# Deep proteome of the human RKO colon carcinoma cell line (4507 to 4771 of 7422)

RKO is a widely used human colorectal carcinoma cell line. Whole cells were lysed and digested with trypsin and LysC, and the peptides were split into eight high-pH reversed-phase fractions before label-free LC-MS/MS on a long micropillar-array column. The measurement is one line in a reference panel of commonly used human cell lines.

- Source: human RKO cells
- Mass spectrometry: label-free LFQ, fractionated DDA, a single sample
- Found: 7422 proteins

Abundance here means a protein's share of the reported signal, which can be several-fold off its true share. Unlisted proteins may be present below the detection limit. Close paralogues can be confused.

{"gene_name": "FN3K", "description": "Fructosamine-3-kinase", "abundance (ppm)": 13}
{"gene_name": "COG8", "description": "Conserved oligomeric Golgi complex subunit 8", "abundance (ppm)": 13}
{"gene_name": "DOCK1", "description": "Dedicator of cytokinesis protein 1", "abundance (ppm)": 13}
{"gene_name": "BCL2L1", "description": "Bcl-2-like protein 1", "abundance (ppm)": 13}
{"gene_name": "TBC1D1", "description": "TBC1 domain family member 1", "abundance (ppm)": 13}
{"gene_name": "DDX59", "description": "Probable ATP-dependent RNA helicase DDX59", "abundance (ppm)": 13}
{"gene_name": "LRCH1", "description": "Leucine-rich repeat and calponin homology domain-containing protein 1", "abundance (ppm)": 13}
{"gene_name": "METTL15", "description": "12S rRNA N(4)-cytidine methyltransferase METTL15", "abundance (ppm)": 13}
{"gene_name": "KDM5C", "description": "Lysine-specific demethylase 5C", "abundance (ppm)": 13}
{"gene_name": "SFXN4", "description": "Sideroflexin-4", "abundance (ppm)": 13}
{"gene_name": "POLB", "description": "DNA polymerase beta", "abundance (ppm)": 13}
{"gene_name": "YTHDF1", "description": "YTH domain-containing family protein 1", "abundance (ppm)": 13}
{"gene_name": "KAT6B", "description": "Histone acetyltransferase KAT6B", "abundance (ppm)": 13}
{"gene_name": "YIPF3", "description": "Protein YIPF3", "abundance (ppm)": 13}
{"gene_name": "FBXL18", "description": "F-box/LRR-repeat protein 18", "abundance (ppm)": 13}
{"gene_name": "PI4KA", "description": "Phosphatidylinositol 4-kinase alpha", "abundance (ppm)": 13}
{"gene_name": "KHDC4", "description": "KH homology domain-containing protein 4", "abundance (ppm)": 13}
{"gene_name": "DNAJB14", "description": "DnaJ homolog subfamily B member 14", "abundance (ppm)": 12}
{"gene_name": "COQ8B", "description": "Atypical kinase COQ8B, mitochondrial", "abundance (ppm)": 12}
{"gene_name": "MCL1", "description": "Induced myeloid leukemia cell differentiation protein Mcl-1", "abundance (ppm)": 12}
{"gene_name": "MICU2", "description": "Calcium uptake protein 2, mitochondrial", "abundance (ppm)": 12}
{"gene_name": "SENP1", "description": "Sentrin-specific protease 1", "abundance (ppm)": 12}
{"gene_name": "HEL-176", "description": "Epididymis luminal protein 176", "abundance (ppm)": 12}
{"gene_name": "RPAP2", "description": "Putative RNA polymerase II subunit B1 CTD phosphatase RPAP2", "abundance (ppm)": 12}
{"gene_name": "CDC42EP1", "description": "Cdc42 effector protein 1", "abundance (ppm)": 12}
{"gene_name": "ALG5", "description": "Dolichyl-phosphate beta-glucosyltransferase", "abundance (ppm)": 12}
{"gene_name": "RAB4A", "description": "Ras-related protein Rab-4A", "abundance (ppm)": 12}
{"gene_name": "LMAN2L", "description": "VIP36-like protein", "abundance (ppm)": 12}
{"gene_name": "TPD52L1", "description": "Tumor protein D53", "abundance (ppm)": 12}
{"gene_name": "RGPD3", "description": "RanBP2-like and GRIP domain-containing protein 3", "abundance (ppm)": 12}
{"gene_name": "MRPL54", "description": "Large ribosomal subunit protein mL54", "abundance (ppm)": 12}
{"gene_name": "APC", "description": "Adenomatous polyposis coli protein", "abundance (ppm)": 12}
{"gene_name": "POP4", "description": "Ribonuclease P protein subunit p29", "abundance (ppm)": 12}
{"gene_name": "ZMAT2", "description": "Zinc finger matrin-type protein 2", "abundance (ppm)": 12}
{"gene_name": "NCOA2", "description": "Nuclear receptor coactivator 2", "abundance (ppm)": 12}
{"gene_name": "TTK", "description": "Dual specificity protein kinase TTK", "abundance (ppm)": 12}
{"gene_name": "DLG3", "description": "Disks large homolog 3", "abundance (ppm)": 12}
{"gene_name": "ADA", "description": "Adenosine deaminase", "abundance (ppm)": 12}
{"gene_name": "MCM10", "description": "Protein MCM10 homolog", "abundance (ppm)": 12}
{"gene_name": "DCAF11", "description": "DDB1- and CUL4-associated factor 11", "abundance (ppm)": 12}
{"gene_name": "CIAO3", "description": "Cytosolic iron-sulfur assembly component 3", "abundance (ppm)": 12}
{"gene_name": "CFAP36", "description": "Cilia- and flagella-associated protein 36", "abundance (ppm)": 12}
{"gene_name": "ZFYVE19", "description": "Abscission/NoCut checkpoint regulator", "abundance (ppm)": 12}
{"gene_name": "GPR89B/GPR89A", "description": "Golgi pH regulator B", "abundance (ppm)": 12}
{"gene_name": "JAK1", "description": "Tyrosine-protein kinase JAK1", "abundance (ppm)": 12}
{"gene_name": "KIAA0319L", "description": "Dyslexia-associated protein KIAA0319-like protein", "abundance (ppm)": 12}
{"gene_name": "BOLA3", "description": "BolA-like protein 3", "abundance (ppm)": 12}
{"gene_name": "ELP4", "description": "Elongator complex protein 4", "abundance (ppm)": 12}
{"gene_name": "MSRA", "description": "Mitochondrial peptide methionine sulfoxide reductase", "abundance (ppm)": 12}
{"gene_name": "PGGT1B", "description": "Geranylgeranyl transferase type-1 subunit beta", "abundance (ppm)": 12}
{"gene_name": "GTPBP6", "description": "Putative GTP-binding protein 6", "abundance (ppm)": 12}
{"gene_name": "ERLEC1", "description": "Endoplasmic reticulum lectin 1", "abundance (ppm)": 12}
{"gene_name": "CENPH", "description": "Centromere protein H", "abundance (ppm)": 12}
{"gene_name": "GAP43", "description": "Neuromodulin", "abundance (ppm)": 12}
{"gene_name": "IRAK4", "description": "Interleukin-1 receptor-associated kinase 4", "abundance (ppm)": 12}
{"gene_name": "ZNF687", "description": "Zinc finger protein 687", "abundance (ppm)": 12}
{"gene_name": "NFX1", "description": "Transcriptional repressor NF-X1", "abundance (ppm)": 12}
{"gene_name": "TAF10", "description": "Transcription initiation factor TFIID subunit 10", "abundance (ppm)": 12}
{"gene_name": "RNF123", "description": "E3 ubiquitin-protein ligase RNF123", "abundance (ppm)": 12}
{"gene_name": "MINK1", "description": "Misshapen-like kinase 1", "abundance (ppm)": 12}
{"gene_name": "TSR3", "description": "18S rRNA aminocarboxypropyltransferase", "abundance (ppm)": 12}
{"gene_name": "EDEM3", "description": "ER degradation-enhancing alpha-mannosidase-like protein 3", "abundance (ppm)": 12}
{"gene_name": "GNAQ", "description": "Guanine nucleotide-binding protein G(q) subunit alpha", "abundance (ppm)": 12}
{"gene_name": "FAM107B", "description": "Protein FAM107B", "abundance (ppm)": 12}
{"gene_name": "KNL1", "description": "Outer kinetochore KNL1 complex subunit KNL1", "abundance (ppm)": 12}
{"gene_name": "ASAP2", "description": "Arf-GAP with SH3 domain, ANK repeat and PH domain-containing protein 2", "abundance (ppm)": 12}
{"gene_name": "SPECC1", "description": "Cytospin-B", "abundance (ppm)": 12}
{"gene_name": "HLA-E", "description": "HLA class I histocompatibility antigen, alpha chain E", "abundance (ppm)": 12}
{"gene_name": "AFTPH", "description": "Aftiphilin", "abundance (ppm)": 12}
{"gene_name": "AKAP10", "description": "A-kinase anchor protein 10, mitochondrial", "abundance (ppm)": 12}
{"gene_name": "ORC6", "description": "Origin recognition complex subunit 6", "abundance (ppm)": 12}
{"gene_name": "PDZD8", "description": "PDZ domain-containing protein 8", "abundance (ppm)": 12}
{"gene_name": "GALM", "description": "Galactose mutarotase", "abundance (ppm)": 12}
{"gene_name": "SCAF1", "description": "Splicing factor, arginine/serine-rich 19", "abundance (ppm)": 12}
{"gene_name": "COPRS", "description": "Coordinator of PRMT5 and differentiation stimulator", "abundance (ppm)": 12}
{"gene_name": "ATP11C", "description": "Phospholipid-transporting ATPase IG", "abundance (ppm)": 12}
{"gene_name": "GALNS", "description": "N-acetylgalactosamine-6-sulfatase", "abundance (ppm)": 12}
{"gene_name": "TTPAL", "description": "Alpha-tocopherol transfer protein-like", "abundance (ppm)": 12}
{"gene_name": "MAP3K7", "description": "Mitogen-activated protein kinase kinase kinase 7", "abundance (ppm)": 12}
{"gene_name": "CNNM4", "description": "Metal transporter CNNM4", "abundance (ppm)": 12}
{"gene_name": "MADD", "description": "MAP kinase-activating death domain protein", "abundance (ppm)": 12}
{"gene_name": "HAUS2", "description": "HAUS augmin-like complex subunit 2", "abundance (ppm)": 12}
{"gene_name": "NSL1", "description": "Kinetochore-associated protein NSL1 homolog", "abundance (ppm)": 12}
{"gene_name": "PHKB", "description": "Phosphorylase b kinase regulatory subunit beta", "abundance (ppm)": 12}
{"gene_name": "FBXW11", "description": "F-box/WD repeat-containing protein 11", "abundance (ppm)": 12}
{"gene_name": "MED6", "description": "Mediator of RNA polymerase II transcription subunit 6", "abundance (ppm)": 12}
{"gene_name": "TMEM106B", "description": "Transmembrane protein 106B", "abundance (ppm)": 12}
{"gene_name": "CCNDBP1", "description": "Cyclin-D1-binding protein 1", "abundance (ppm)": 12}
{"gene_name": "USP25", "description": "Ubiquitin carboxyl-terminal hydrolase 25", "abundance (ppm)": 12}
{"gene_name": "LRCH4", "description": "Leucine-rich repeat and calponin homology domain-containing protein 4", "abundance (ppm)": 12}
{"gene_name": "SKIV2L", "description": "Superkiller complex protein 2", "abundance (ppm)": 12}
{"gene_name": "CLCN3", "description": "H(+)/Cl(-) exchange transporter 3", "abundance (ppm)": 12}
{"gene_name": "SLC25A25", "description": "Mitochondrial adenyl nucleotide antiporter SLC25A25", "abundance (ppm)": 12}
{"gene_name": "LAMTOR4", "description": "Ragulator complex protein LAMTOR4", "abundance (ppm)": 12}
{"gene_name": "ASNSD1", "description": "", "abundance (ppm)": 12}
{"gene_name": "MLST8", "description": "Target of rapamycin complex subunit LST8", "abundance (ppm)": 12}
{"gene_name": "MIS18BP1", "description": "Mis18-binding protein 1", "abundance (ppm)": 12}
{"gene_name": "SNF8", "description": "Vacuolar-sorting protein SNF8", "abundance (ppm)": 12}
{"gene_name": "PLA2G4A", "description": "Cytosolic phospholipase A2", "abundance (ppm)": 12}
{"gene_name": "NSMCE2", "description": "E3 SUMO-protein ligase NSE2", "abundance (ppm)": 12}
{"gene_name": "SNIP1", "description": "Smad nuclear-interacting protein 1", "abundance (ppm)": 12}
{"gene_name": "MRPL2", "description": "Large ribosomal subunit protein uL2m", "abundance (ppm)": 12}
{"gene_name": "FUNDC2", "description": "FUN14 domain-containing protein 2", "abundance (ppm)": 12}
{"gene_name": "PLBD1", "description": "Phospholipase B-like 1", "abundance (ppm)": 12}
{"gene_name": "SLC35E1", "description": "Solute carrier family 35 member E1", "abundance (ppm)": 12}
{"gene_name": "MED30", "description": "Mediator of RNA polymerase II transcription subunit 30", "abundance (ppm)": 12}
{"gene_name": "GNB2L1", "description": "", "abundance (ppm)": 12}
{"gene_name": "MTMR14", "description": "Phosphatidylinositol-3,5-bisphosphate 3-phosphatase MTMR14", "abundance (ppm)": 12}
{"gene_name": "DCAKD", "description": "Dephospho-CoA kinase domain-containing protein", "abundance (ppm)": 12}
{"gene_name": "TRMT61B", "description": "tRNA (adenine(58)-N(1))-methyltransferase, mitochondrial", "abundance (ppm)": 12}
{"gene_name": "TSEN54", "description": "tRNA-splicing endonuclease subunit Sen54", "abundance (ppm)": 12}
{"gene_name": "DSC2", "description": "Desmocollin-2", "abundance (ppm)": 12}
{"gene_name": "SAV1", "description": "Protein salvador homolog 1", "abundance (ppm)": 12}
{"gene_name": "MTMR9", "description": "Myotubularin-related protein 9", "abundance (ppm)": 12}
{"gene_name": "UBE2H", "description": "Ubiquitin-conjugating enzyme E2 H", "abundance (ppm)": 12}
{"gene_name": "ARHGEF11", "description": "Rho guanine nucleotide exchange factor 11", "abundance (ppm)": 12}
{"gene_name": "RARS2", "description": "Probable arginine--tRNA ligase, mitochondrial", "abundance (ppm)": 12}
{"gene_name": "SUPT7L", "description": "STAGA complex 65 subunit gamma", "abundance (ppm)": 12}
{"gene_name": "TRMT11", "description": "tRNA (guanine(10)-N(2))-methyltransferase TRMT11", "abundance (ppm)": 12}
{"gene_name": "TMEM230", "description": "Transmembrane protein 230", "abundance (ppm)": 12}
{"gene_name": "SASS6", "description": "Spindle assembly abnormal protein 6 homolog", "abundance (ppm)": 12}
{"gene_name": "ERAP2", "description": "Endoplasmic reticulum aminopeptidase 2", "abundance (ppm)": 12}
{"gene_name": "EPB41L1", "description": "Band 4.1-like protein 1", "abundance (ppm)": 12}
{"gene_name": "PLXND1", "description": "Plexin-D1", "abundance (ppm)": 11}
{"gene_name": "HIKESHI", "description": "Protein Hikeshi", "abundance (ppm)": 11}
{"gene_name": "NHEJ1", "description": "Non-homologous end-joining factor 1", "abundance (ppm)": 11}
{"gene_name": "CRYL1", "description": "Lambda-crystallin homolog", "abundance (ppm)": 11}
{"gene_name": "WDFY1", "description": "WD repeat and FYVE domain-containing protein 1", "abundance (ppm)": 11}
{"gene_name": "ACTR8", "description": "Actin-related protein 8", "abundance (ppm)": 11}
{"gene_name": "ATPAF2", "description": "ATP synthase mitochondrial F1 complex assembly factor 2", "abundance (ppm)": 11}
{"gene_name": "PHF14", "description": "PHD finger protein 14", "abundance (ppm)": 11}
{"gene_name": "FOSB", "description": "Protein FosB", "abundance (ppm)": 11}
{"gene_name": "UBIAD1", "description": "UbiA prenyltransferase domain-containing protein 1", "abundance (ppm)": 11}
{"gene_name": "PLIN2", "description": "Perilipin-2", "abundance (ppm)": 11}
{"gene_name": "AUH", "description": "Methylglutaconyl-CoA hydratase, mitochondrial", "abundance (ppm)": 11}
{"gene_name": "EPG5", "description": "Ectopic P granules protein 5 homolog", "abundance (ppm)": 11}
{"gene_name": "CHID1", "description": "Chitinase domain-containing protein 1", "abundance (ppm)": 11}
{"gene_name": "DENND4A", "description": "C-myc promoter-binding protein", "abundance (ppm)": 11}
{"gene_name": "NPM2", "description": "Nucleoplasmin-2", "abundance (ppm)": 11}
{"gene_name": "BORCS7", "description": "BLOC-1-related complex subunit 7", "abundance (ppm)": 11}
{"gene_name": "NOTCH1", "description": "Neurogenic locus notch homolog protein 1", "abundance (ppm)": 11}
{"gene_name": "CABIN1", "description": "Calcineurin-binding protein cabin-1", "abundance (ppm)": 11}
{"gene_name": "IPMK", "description": "Inositol polyphosphate multikinase", "abundance (ppm)": 11}
{"gene_name": "INTS11", "description": "Integrator complex subunit 11", "abundance (ppm)": 11}
{"gene_name": "ARMC9", "description": "LisH domain-containing protein ARMC9", "abundance (ppm)": 11}
{"gene_name": "MAP3K20", "description": "Mitogen-activated protein kinase kinase kinase 20", "abundance (ppm)": 11}
{"gene_name": "EXD2", "description": "Exonuclease 3'-5' domain-containing protein 2", "abundance (ppm)": 11}
{"gene_name": "SNX7", "description": "Sorting nexin-7", "abundance (ppm)": 11}
{"gene_name": "CRYZL1", "description": "Quinone oxidoreductase-like protein 1", "abundance (ppm)": 11}
{"gene_name": "SMYD3", "description": "Histone-lysine N-methyltransferase SMYD3", "abundance (ppm)": 11}
{"gene_name": "BCL2L12", "description": "Bcl-2-like protein 12", "abundance (ppm)": 11}
{"gene_name": "TYW5", "description": "tRNA wybutosine-synthesizing protein 5", "abundance (ppm)": 11}
{"gene_name": "CAMK1D", "description": "Calcium/calmodulin-dependent protein kinase type 1D", "abundance (ppm)": 11}
{"gene_name": "RALBP1", "description": "RalA-binding protein 1", "abundance (ppm)": 11}
{"gene_name": "SLC1A4", "description": "Neutral amino acid transporter A", "abundance (ppm)": 11}
{"gene_name": "RAB23", "description": "Ras-related protein Rab-23", "abundance (ppm)": 11}
{"gene_name": "MAP3K2", "description": "Mitogen-activated protein kinase kinase kinase 2", "abundance (ppm)": 11}
{"gene_name": "GTPBP3", "description": "5-taurinomethyluridine-[tRNA] synthase subunit GTPB3, mitochondrial", "abundance (ppm)": 11}
{"gene_name": "BAG4", "description": "BAG family molecular chaperone regulator 4", "abundance (ppm)": 11}
{"gene_name": "CIBAR1", "description": "CBY1-interacting BAR domain-containing protein 1", "abundance (ppm)": 11}
{"gene_name": "NARS", "description": "", "abundance (ppm)": 11}
{"gene_name": "TFAP4", "description": "Transcription factor AP-4", "abundance (ppm)": 11}
{"gene_name": "RNF214", "description": "RING finger protein 214", "abundance (ppm)": 11}
{"gene_name": "LAGE3", "description": "EKC/KEOPS complex subunit LAGE3", "abundance (ppm)": 11}
{"gene_name": "PIK3R2", "description": "Phosphatidylinositol 3-kinase regulatory subunit beta", "abundance (ppm)": 11}
{"gene_name": "YIPF1", "description": "Protein YIPF1", "abundance (ppm)": 11}
{"gene_name": "PSMG4", "description": "Proteasome assembly chaperone 4", "abundance (ppm)": 11}
{"gene_name": "DOK1", "description": "Docking protein 1", "abundance (ppm)": 11}
{"gene_name": "STX6", "description": "Syntaxin-6", "abundance (ppm)": 11}
{"gene_name": "RETREG3", "description": "Reticulophagy regulator 3", "abundance (ppm)": 11}
{"gene_name": "ZBTB11", "description": "Zinc finger and BTB domain-containing protein 11", "abundance (ppm)": 11}
{"gene_name": "RAP1A", "description": "Ras-related protein Rap-1A", "abundance (ppm)": 11}
{"gene_name": "NXT1", "description": "NTF2-related export protein 1", "abundance (ppm)": 11}
{"gene_name": "CPVL", "description": "Probable serine carboxypeptidase CPVL", "abundance (ppm)": 11}
{"gene_name": "GUF1", "description": "Translation factor GUF1, mitochondrial", "abundance (ppm)": 11}
{"gene_name": "UBE2B", "description": "Ubiquitin-conjugating enzyme E2 B", "abundance (ppm)": 11}
{"gene_name": "ZNF768", "description": "Zinc finger protein 768", "abundance (ppm)": 11}
{"gene_name": "TIMM17B", "description": "Mitochondrial import inner membrane translocase subunit Tim17-B", "abundance (ppm)": 11}
{"gene_name": "PHF10", "description": "PHD finger protein 10", "abundance (ppm)": 11}
{"gene_name": "MED11", "description": "Mediator of RNA polymerase II transcription subunit 11", "abundance (ppm)": 11}
{"gene_name": "MORC2", "description": "ATPase MORC2", "abundance (ppm)": 11}
{"gene_name": "TRIM3", "description": "Tripartite motif-containing protein 3", "abundance (ppm)": 11}
{"gene_name": "CETN3", "description": "Centrin-3", "abundance (ppm)": 11}
{"gene_name": "USP4", "description": "Ubiquitin carboxyl-terminal hydrolase 4", "abundance (ppm)": 11}
{"gene_name": "BRPF1", "description": "Peregrin", "abundance (ppm)": 11}
{"gene_name": "MVB12A", "description": "Multivesicular body subunit 12A", "abundance (ppm)": 11}
{"gene_name": "APOBEC3C", "description": "DNA dC->dU-editing enzyme APOBEC-3C", "abundance (ppm)": 11}
{"gene_name": "GFM2", "description": "Ribosome-releasing factor 2, mitochondrial", "abundance (ppm)": 11}
{"gene_name": "REEP3", "description": "Receptor expression-enhancing protein 3", "abundance (ppm)": 11}
{"gene_name": "UXT", "description": "Protein UXT", "abundance (ppm)": 11}
{"gene_name": "ISOC2", "description": "Isochorismatase domain-containing protein 2", "abundance (ppm)": 11}
{"gene_name": "RHOF", "description": "Rho-related GTP-binding protein RhoF", "abundance (ppm)": 11}
{"gene_name": "MAP4K3", "description": "Mitogen-activated protein kinase kinase kinase kinase 3", "abundance (ppm)": 11}
{"gene_name": "CD81", "description": "CD81 antigen", "abundance (ppm)": 11}
{"gene_name": "ALG3", "description": "Dol-P-Man:Man(5)GlcNAc(2)-PP-Dol alpha-1,3-mannosyltransferase", "abundance (ppm)": 11}
{"gene_name": "SPHK1", "description": "Sphingosine kinase 1", "abundance (ppm)": 11}
{"gene_name": "ZNF609", "description": "Zinc finger protein 609", "abundance (ppm)": 11}
{"gene_name": "DPH2", "description": "2-(3-amino-3-carboxypropyl)histidine synthase subunit 2", "abundance (ppm)": 11}
{"gene_name": "CBX6", "description": "Chromobox protein homolog 6", "abundance (ppm)": 11}
{"gene_name": "ERBB2", "description": "Receptor tyrosine-protein kinase erbB-2", "abundance (ppm)": 11}
{"gene_name": "MRPL10", "description": "Large ribosomal subunit protein uL10m", "abundance (ppm)": 11}
{"gene_name": "ERF", "description": "ETS domain-containing transcription factor ERF", "abundance (ppm)": 11}
{"gene_name": "MEF2D", "description": "Myocyte-specific enhancer factor 2D", "abundance (ppm)": 11}
{"gene_name": "ZNF346", "description": "Zinc finger protein 346", "abundance (ppm)": 11}
{"gene_name": "VAMP5", "description": "Vesicle-associated membrane protein 5", "abundance (ppm)": 11}
{"gene_name": "WDR76", "description": "WD repeat-containing protein 76", "abundance (ppm)": 11}
{"gene_name": "RGPD5", "description": "RANBP2-like and GRIP domain-containing protein 5/6", "abundance (ppm)": 11}
{"gene_name": "H7C417", "description": "CRAL-TRIO domain-containing protein", "abundance (ppm)": 11}
{"gene_name": "PLEKHM2", "description": "Pleckstrin homology domain-containing family M member 2", "abundance (ppm)": 11}
{"gene_name": "DPP7", "description": "Dipeptidyl peptidase 2", "abundance (ppm)": 11}
{"gene_name": "SCRN2", "description": "Secernin-2", "abundance (ppm)": 11}
{"gene_name": "DGKZ", "description": "Diacylglycerol kinase zeta", "abundance (ppm)": 11}
{"gene_name": "MYO18B", "description": "Unconventional myosin-XVIIIb", "abundance (ppm)": 11}
{"gene_name": "KLHL11", "description": "Kelch-like protein 11", "abundance (ppm)": 11}
{"gene_name": "SYNJ1", "description": "Synaptojanin-1", "abundance (ppm)": 11}
{"gene_name": "POMK", "description": "Protein O-mannose kinase", "abundance (ppm)": 11}
{"gene_name": "MRPL33", "description": "Large ribosomal subunit protein bL33m", "abundance (ppm)": 11}
{"gene_name": "C10orf12", "description": "C10orf12 protein", "abundance (ppm)": 11}
{"gene_name": "ERI3", "description": "ERI1 exoribonuclease 3", "abundance (ppm)": 11}
{"gene_name": "DAB2IP", "description": "Disabled homolog 2-interacting protein", "abundance (ppm)": 11}
{"gene_name": "PARP2", "description": "Poly [ADP-ribose] polymerase 2", "abundance (ppm)": 11}
{"gene_name": "NPC2", "description": "NPC intracellular cholesterol transporter 2", "abundance (ppm)": 11}
{"gene_name": "HSPA12A", "description": "Heat shock 70 kDa protein 12A", "abundance (ppm)": 11}
{"gene_name": "STEAP3", "description": "Metalloreductase STEAP3", "abundance (ppm)": 11}
{"gene_name": "NEDD1", "description": "Protein NEDD1", "abundance (ppm)": 11}
{"gene_name": "WDR54", "description": "WD repeat-containing protein 54", "abundance (ppm)": 11}
{"gene_name": "FARS2", "description": "Phenylalanine--tRNA ligase, mitochondrial", "abundance (ppm)": 11}
{"gene_name": "EXT2", "description": "Exostosin-2", "abundance (ppm)": 11}
{"gene_name": "DECR2", "description": "Peroxisomal 2,4-dienoyl-CoA reductase [(3E)-enoyl-CoA-producing]", "abundance (ppm)": 11}
{"gene_name": "SLC25A17", "description": "Peroxisomal membrane protein PMP34", "abundance (ppm)": 11}
{"gene_name": "SMG7", "description": "Nonsense-mediated mRNA decay factor SMG7", "abundance (ppm)": 11}
{"gene_name": "ARHGEF10", "description": "Rho guanine nucleotide exchange factor 10", "abundance (ppm)": 11}
{"gene_name": "SHROOM1", "description": "Protein Shroom1", "abundance (ppm)": 11}
{"gene_name": "PRNP", "description": "Major prion protein", "abundance (ppm)": 11}
{"gene_name": "CHEK2", "description": "Serine/threonine-protein kinase Chk2", "abundance (ppm)": 11}
{"gene_name": "NCKIPSD", "description": "NCK-interacting protein with SH3 domain", "abundance (ppm)": 11}
{"gene_name": "MYL9", "description": "Myosin regulatory light polypeptide 9", "abundance (ppm)": 11}
{"gene_name": "BCR", "description": "Breakpoint cluster region protein", "abundance (ppm)": 11}
{"gene_name": "PARD6B", "description": "Partitioning defective 6 homolog beta", "abundance (ppm)": 11}
{"gene_name": "SPC25", "description": "Kinetochore protein Spc25", "abundance (ppm)": 11}
{"gene_name": "PLEKHA5", "description": "Pleckstrin homology domain-containing family A member 5", "abundance (ppm)": 11}
{"gene_name": "CDAN1", "description": "Codanin-1", "abundance (ppm)": 11}
{"gene_name": "TUBB6", "description": "Tubulin beta-6 chain", "abundance (ppm)": 11}
{"gene_name": "MYO19", "description": "Unconventional myosin-XIX", "abundance (ppm)": 11}
{"gene_name": "P3H4", "description": "Endoplasmic reticulum protein SC65", "abundance (ppm)": 11}
{"gene_name": "TRIM65", "description": "E3 ubiquitin-protein ligase TRIM65", "abundance (ppm)": 11}
{"gene_name": "MRPL34", "description": "Large ribosomal subunit protein bL34m", "abundance (ppm)": 11}
{"gene_name": "NDUFS8", "description": "NADH dehydrogenase [ubiquinone] iron-sulfur protein 8, mitochondrial", "abundance (ppm)": 11}
{"gene_name": "ADAM9", "description": "Disintegrin and metalloproteinase domain-containing protein 9", "abundance (ppm)": 11}
{"gene_name": "CDK16", "description": "Cyclin-dependent kinase 16", "abundance (ppm)": 11}
{"gene_name": "SLC33A1", "description": "Acetyl-coenzyme A transporter 1", "abundance (ppm)": 11}
{"gene_name": "KNTC1", "description": "Kinetochore-associated protein 1", "abundance (ppm)": 11}
{"gene_name": "USF1", "description": "Upstream stimulatory factor 1", "abundance (ppm)": 11}
{"gene_name": "IQSEC1", "description": "IQ motif and SEC7 domain-containing protein 1", "abundance (ppm)": 11}
{"gene_name": "RMND5A", "description": "E3 ubiquitin-protein transferase RMND5A", "abundance (ppm)": 10}
{"gene_name": "RAB12", "description": "Ras-related protein Rab-12", "abundance (ppm)": 10}
{"gene_name": "SMAD5", "description": "Mothers against decapentaplegic homolog 5", "abundance (ppm)": 10}
{"gene_name": "TMLHE", "description": "Trimethyllysine dioxygenase, mitochondrial", "abundance (ppm)": 10}
{"gene_name": "GEMIN8", "description": "Gem-associated protein 8", "abundance (ppm)": 10}
{"gene_name": "SPRYD7", "description": "SPRY domain-containing protein 7", "abundance (ppm)": 10}
{"gene_name": "JUND", "description": "Transcription factor JunD", "abundance (ppm)": 10}
{"gene_name": "MAPK7", "description": "Mitogen-activated protein kinase 7", "abundance (ppm)": 10}
{"gene_name": "TMEM209", "description": "Transmembrane protein 209", "abundance (ppm)": 10}
{"gene_name": "VPS39", "description": "Vam6/Vps39-like protein", "abundance (ppm)": 10}
{"gene_name": "SYNJ2", "description": "Synaptojanin-2", "abundance (ppm)": 10}